Danio rerio rbb4l, retinoblastoma binding protein 4, like [ENSDARP00000025096]

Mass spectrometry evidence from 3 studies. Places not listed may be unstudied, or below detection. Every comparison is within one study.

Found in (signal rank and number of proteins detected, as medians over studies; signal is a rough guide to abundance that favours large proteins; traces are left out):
• larva [rank 670 of 6000 (1 study)]
• embryo [rank 810 of 1500 (1 study)]
• atrium [rank 2200 of 5300 (1 study)]
• ventricle [rank 2400 of 5000 (1 study)]